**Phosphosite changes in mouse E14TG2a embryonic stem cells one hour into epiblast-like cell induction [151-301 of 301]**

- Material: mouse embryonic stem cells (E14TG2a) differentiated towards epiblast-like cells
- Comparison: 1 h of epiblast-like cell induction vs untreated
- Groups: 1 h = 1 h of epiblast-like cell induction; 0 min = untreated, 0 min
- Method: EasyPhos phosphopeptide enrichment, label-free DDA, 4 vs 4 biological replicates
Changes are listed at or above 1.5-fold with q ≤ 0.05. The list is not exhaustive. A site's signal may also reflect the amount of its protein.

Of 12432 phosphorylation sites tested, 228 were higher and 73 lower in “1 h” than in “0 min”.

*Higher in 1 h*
- Zinc finger protein 410 (Znf410 S97) [Q8BKX7]; 6.2×
- Dedicator of cytokinesis protein 1 (Dock1 S1743) [Q8BUR4]; 6.2×
- Transcription factor E3 (Tfe3 S557) [Q64092]; 6.1×
- Ribosomal protein S6 kinase (Rps6ka6 S392) [Q7TPS0]; 6.1×
- Cdc42 effector protein 4 (Cdc42ep4 S136) [Q9JM96]; 6.1×
- Mis18-binding protein 1 (Mis18bp1 S894) [Q80WQ8]; 6.1×
- Nuclear envelope pore membrane protein POM 121 (Pom121 S349) [Q8K3Z9]; 6×
- GTPase-activating protein and VPS9 domain-containing protein 1 (Gapvd1 T762) [Q6PAR5]; 5.9×
- Nuclear pore complex protein Nup98-Nup96 (Nup98 T1069) [Q6PFD9]; 5.9×
- Nuclear factor of activated T-cells, cytoplasmic 3 (Nfatc3 S344) [P97305]; 5.7×
- GRB2-associated-binding protein 1 (Gab1 S266) [Q9QYY0]; 5.7×
- Transcription factor E3 (Tfe3 S553) [Q64092]; 5.6×
- F-box only protein 38 (Fbxo38 T592) [Q8BMI0]; 5.6×
- CTTNBP2 N-terminal-like protein (Cttnbp2nl S567) [Q99LJ0]; 5.6×
- Protein ECT2 (Ect2 S9) [Q07139]; 5.5×
- Microtubule-associated protein 1A (Map1a S1762) [Q9QYR6]; 5.5×
- Partitioning defective 3 homolog (Pard3 S692) [Q99NH2]; 5.4×
- Microtubule-associated protein 1B (Map1b S1793) [P14873]; 5.4×
- Ran-binding protein 10 (Ranbp10 S361) [Q6VN19]; 5.4×
- Protein PRRC2C (Prrc2c S102) [Q3TLH4]; 5.4×
- Condensin complex subunit 1 (Ncapd2 S1320) [Q8K2Z4]; 5.3×
- Protein ECT2 (Ect2 S5) [Q07139]; 5.3×
- GRB2-associated-binding protein 1 (Gab1 S251) [Q9QYY0]; 5.3×
- Etoposide-induced protein 2.4 (Ei24 S326) [Q61070]; 5.3×
- Ataxin-2-like protein (Atxn2l S109) [Q7TQH0]; 5.2×
- Ashwin (Q922M7 S193); 5.2×
- Tetratricopeptide repeat protein 39B (Ttc39b S27) [Q8BYY4]; 5.1×
- Pyridoxal-dependent decarboxylase domain-containing protein 1 (Pdxdc1 T691) [Q99K01]; 5.1×
- Steroid hormone receptor ERR2 (Esrrb S191) [Q61539]; 5.1×
- Caprin-2 (Caprin2 S638) [Q05A80]; 5×
- AP2-associated protein kinase 1 (Aak1 S668) [Q3UHJ0]; 4.9×
- DENN domain-containing protein 2B (Dennd2b S42) [Q924W7]; 4.9×
- Pyridoxal-dependent decarboxylase domain-containing protein 1 (Pdxdc1 T687) [Q99K01]; 4.9×
- GTPase-activating protein and VPS9 domain-containing protein 1 (Gapvd1 S746) [Q6PAR5]; 4.9×
- Etoposide-induced protein 2.4 (Ei24 S330) [Q61070]; 4.9×
- Caprin-2 (Caprin2 S634) [Q05A80]; 4.9×
- Nucleoporin NUP188 (Nup188 S1727) [Q6ZQH8]; 4.9×
- Dedicator of cytokinesis protein 5 (Dock5 S1832) [B2RY04]; 4.9×
- Protein FAM193A (Fam193a S958) [M0QWZ1]; 4.8×
- Myb-binding protein 1A (Mybbp1a S1187) [Q7TPV4]; 4.8×
- A-kinase anchor protein 12 (Akap12 S892) [Q9WTQ5]; 4.8×
- A-kinase anchor protein 12 (Akap12 S895) [Q9WTQ5]; 4.8×
- Palmitoyltransferase ZDHHC5 (Zdhhc5 S406) [Q8VDZ4]; 4.8×
- E3 ubiquitin-protein ligase BRE1A (Rnf20 S525) [Q5DTM8]; 4.7×
- Protein FAM193A (Fam193a S969) [M0QWZ1]; 4.7×
- Eukaryotic translation initiation factor 4B (Eif4b S425) [Q8BGD9]; 4.7×
- Protein scribble homolog (Scrib T1353) [Q80U72]; 4.7×
- Leucine-rich repeat and calponin homology domain-containing protein 4 (Lrch4 S21) [Q921G6]; 4.7×
- Rho guanine nucleotide exchange factor 18 (Arhgef18 S1381) [Q6P9R4]; 4.7×
- Eukaryotic translation initiation factor 4B (Eif4b S16) [Q8BGD9]; 4.7×
- Serine/threonine/tyrosine-interacting-like protein 2 (Styxl2 S429) [Q148W8]; 4.7×
- Tight junction protein 2 (Tjp2 S1133) [Q9Z0U1]; 4.6×
- Ras-related GTP-binding protein C (Rragc S15) [Q99K70]; 4.6×
- ADP-ribosylation factor-binding protein GGA3 (Gga3 S559) [Q8BMI3]; 4.5×
- Family with sequence similarity 8, member A1 (Fam8a1 S31) [Q3URQ4]; 4.5×
- Acetyl-CoA carboxylase 1 (Acaca S29) [Q5SWU9]; 4.5×
- AF4/FMR2 family member 4 (Aff4 S831) [Q9ESC8]; 4.5×
- Protein PRRC2C (Prrc2c S2798) [Q3TLH4]; 4.4×
- Homeobox protein TGIF1 (Tgif1 T235 and/or T239) [P70284]; 4.4×
- Forkhead box protein K1 (Foxk1 S427) [P42128]; 4.3×
- Nuclear pore complex protein Nup98-Nup96 (Nup98 S612) [Q6PFD9]; 4.3×
- Cytoplasmic dynein 1 light intermediate chain 1 (Dync1li1 S510) [Q8R1Q8]; 4.3×
- GRB2-associated and regulator of MAPK protein (Garem1 S613) [Q3UFT3]; 4.2×
- GRB2-associated and regulator of MAPK protein (Garem1 S609) [Q3UFT3]; 4.2×
- Protein FAM193A (Fam193a S974) [M0QWZ1]; 4.2×
- Transmembrane channel-like protein 8 (Tmc8 S658) [Q7TN58]; 4×
- Eukaryotic translation initiation factor 4E transporter (Eif4enif1 S373) [Q9EST3]; 4×
- Afadin (Afdn S1201) [Q9QZQ1]; 4×
- Zyxin (Zyx S336) [Q62523]; 4×
- Alpha-adducin (Add1 T614) [Q9QYC0]; 4×
- Ashwin (Q922M7 S189); 3.9×
- Chloride channel CLIC-like protein 1 (Clcc1 S429 and/or S433) [Q99LI2]; 3.9×
- Zinc finger C3HC-type protein 1 (Zc3hc1 S68) [Q80YV2]; 3.9×
- Microtubule-associated protein 1B (Map1b S1789) [P14873]; 3.9×
- Ataxin-2-like protein (Atxn2l T505) [Q7TQH0]; 3.9×
- Sorting nexin-2 (Snx2 S97) [Q9CWK8]; 3.9×
- NHS-like protein 3 (Nhsl3 S560) [A2A7S8]; 3.8×
- cAMP-dependent protein kinase type I-alpha regulatory subunit (Prkar1a S83) [Q9DBC7]; 3.8×
- Paralemmin-3 (Palm3 S87) [A2TJV2]; 3.8×
- Centrosomal protein of 55 kDa (Cep55 S423) [Q8BT07]; 3.8×
- Nucleoporin NUP188 (Nup188 S1719) [Q6ZQH8]; 3.8×
- Chromodomain-helicase-DNA-binding protein 4 (Chd4 S1524) [Q6PDQ2]; 3.8×
- Calpastatin (Cast S324) [P51125]; 3.7×
- SLIT-ROBO Rho GTPase-activating protein 2 (Srgap2 S1053) [Q91Z67]; 3.6×
- High mobility group protein HMG-I/HMG-Y (Hmga1 S9) [P17095]; 3.6×
- Tight junction protein 2 (Tjp2 T915) [Q9Z0U1]; 3.6×
- Oxysterol-binding protein-related protein 8 (Osbpl8 S328) [B9EJ86]; 3.6×
- Eukaryotic translation initiation factor 4B (Eif4b S422) [Q8BGD9]; 3.6×
- Rho GTPase-activating protein 21 (Arhgap21 T1902 and/or S1906) [Q6DFV3]; 3.6×
- Bcl-2-like protein 13 (Bcl2l13 S347) [P59017]; 3.6×
- ETS-related transcription factor Elf-4 (Elf4 S640) [Q9Z2U4]; 3.5×
- Microtubule-associated protein 1B (Map1b S1391) [P14873]; 3.5×
- Microtubule-actin cross-linking factor 1 (Macf1 S2077) [E9PVY8]; 3.5×
- Forkhead box protein K2 (Foxk2 S385) [Q3UCQ1]; 3.5×
- LIM domain-containing protein ajuba (Ajuba S129) [Q91XC0]; 3.5×
- Growth factor receptor-bound protein 10 (Grb10 S96) [Q60760]; 3.5×
- Myosin phosphatase Rho-interacting protein (Mprip S289) [P97434]; 3.5×
- Microtubule-associated protein 1B (Map1b S1395) [P14873]; 3.4×
- Transmembrane protein 245 (Tmem245 S327) [B1AZA5]; 3.4×
- Ribosomal L1 domain-containing protein 1 (Rsl1d1 S4) [Q8BVY0]; 3.4×
- Solute carrier family 12 member 6 (Slc12a6 S1032) [Q924N4]; 3.4×
- Calmodulin-regulated spectrin-associated protein 3 (Camsap3 S347) [Q80VC9]; 3.4×
- Pleckstrin homology domain-containing family A member 7 (Plekha7 S601) [Q3UIL6]; 3.4×
- BLOC-3 complex member HPS4 (Hps4 S478) [Q99KG7]; 3.3×
- ETS translocation variant 3 (Etv3 S139) [Q8R4Z4]; 3.3×
- Phosphatase and actin regulator 4 (Phactr4 S145) [Q501J7]; 3.3×
- Protein phosphatase 1 regulatory subunit 12C (Ppp1r12c S411) [Q3UMT1]; 3.3×
- Family with sequence similarity 8, member A1 (Fam8a1 S45) [Q3URQ4]; 3.2×
- Heat shock 70 kDa protein 4 (Hspa4 T540) [Q61316]; 3.2×
- 182 kDa tankyrase-1-binding protein (Tnks1bp1 S568) [P58871]; 3.2×
- Protein PRRC2C (Prrc2c S1051) [Q3TLH4]; 3.2×
- Hepatoma-derived growth factor-related protein 2 (Hdgfl2 S450) [Q3UMU9]; 3.2×
- G2 and S phase-expressed protein 1 (Gtse1 S73) [Q8R080]; 3.1×
- Ran-binding protein 3 (Ranbp3 S148) [Q9CT10]; 3.1×
- Plakophilin-4 (Pkp4 S509) [Q68FH0]; 3.1×
- ARF GTPase-activating protein GIT1 (Git1 S605) [Q68FF6]; 3.1×
- Dedicator of cytokinesis protein 5 (Dock5 S1788) [B2RY04]; 3.1×
- Dedicator of cytokinesis protein 5 (Dock5 S1765) [B2RY04]; 3.1×
- Reticulon-4 (Rtn4 S165) [Q99P72]; 3.1×
- Lethal(2) giant larvae protein homolog 1 (Llgl1 S982) [Q80Y17]; 3×
- SKA complex subunit 3 (Ska3 S154) [Q8C263]; 3×
- Microtubule-associated protein 1A (Map1a S2209) [Q9QYR6]; 3×
- Autophagy-related protein 2 homolog B (Atg2b S240) [Q80XK6]; 3×
- Ankycorbin (Rai14 S318) [Q9EP71]; 3×
- Matrin-3 (Matr3 S188) [Q8K310]; 2.9×
- Transformer-2 protein homolog alpha (Tra2a T24) [Q6PFR5]; 2.9×
- Autophagy-related protein 2 homolog B (Atg2b S1741) [Q80XK6]; 2.9×
- Sickle tail protein (Skt S313) [A2AQ25]; 2.9×
- Sickle tail protein (Skt S326) [A2AQ25]; 2.9×
- G2 and S phase-expressed protein 1 (Gtse1 S68) [Q8R080]; 2.9×
- SLIT-ROBO Rho GTPase-activating protein 2 (Srgap2 S983) [Q91Z67]; 2.8×
- Leucine-rich repeat and calponin homology domain-containing protein 4 (Lrch4 S25) [Q921G6]; 2.8×
- Centrosomal protein of 55 kDa (Cep55 S426) [Q8BT07]; 2.8×
- GTPase-activating protein and VPS9 domain-containing protein 1 (Gapvd1 S758) [Q6PAR5]; 2.8×
- ARF GTPase-activating protein GIT1 (Git1 S601) [Q68FF6]; 2.7×
- E3 ubiquitin-protein ligase UBR5 (Ubr5 S1543) [Q80TP3]; 2.7×
- Protein ELYS (Ahctf1 T1210) [Q8CJF7]; 2.7×
- Nuclear receptor-binding protein (Nrbp1 T431) [Q99J45]; 2.7×
- Replication factor C subunit 1 (Rfc1 S244) [P35601]; 2.7×
- Calmodulin-regulated spectrin-associated protein 3 (Camsap3 S555) [Q80VC9]; 2.7×
- Calmodulin-regulated spectrin-associated protein 1 (Camsap1 S1135) [A2AHC3]; 2.7×
- Protein ELYS (Ahctf1 S1507) [Q8CJF7]; 2.6×
- Snf2-related CREBBP activator protein (Srcap T583) [A0A087WNL7]; 2.6×
- TBC1 domain family member 15 (Tbc1d15 S662) [Q9CXF4]; 2.5×
- Sorting nexin-2 (Snx2 T101) [Q9CWK8]; 2.5×
- Calmodulin-regulated spectrin-associated protein 3 (Camsap3 S362) [Q80VC9]; 2.5×
- FYVE, RhoGEF and PH domain-containing protein 1 (Fgd1 S714) [P52734]; 2.5×
- FMR1-interacting protein NUFIP2 (Nufip2 S626) [Q5F2E7]; 2.3×
- Condensin complex subunit 1 (Ncapd2 S1323) [Q8K2Z4]; 2.3×
- Serine/threonine-protein kinase WNK3 (Wnk3 S1550) [Q80XP9]; 2.3×
- Y-box-binding protein 3 (Ybx3 S33) [Q9JKB3]; 2.3×